**Bacillus subtilis dnaJ (Chaperone protein DnaJ) [P17631]**

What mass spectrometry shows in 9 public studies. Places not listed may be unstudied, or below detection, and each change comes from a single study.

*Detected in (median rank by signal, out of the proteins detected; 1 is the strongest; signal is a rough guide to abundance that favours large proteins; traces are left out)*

cultured cells [#370 of 1700 (6 studies, 170 to 490)]
pellicle biofilm [#510 of 2500 (1 study)]
spores [#650 of 1500 (2 studies, 510 to 780)]

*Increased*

Bacillus subtilis cultures grown in LB medium at 37 °C; 30 min at 54 °C vs before heat shock, ymcA deletion: 2.5x (n=3)
Bacillus subtilis cultures grown in LB medium at 37 °C; 60 min at 54 °C vs before heat shock, ymcA deletion: 2.2x (n=3)

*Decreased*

Bacillus subtilis 168 cells grown in LB; transition phase vs late exponential phase, wild type: 1.6x (n=4)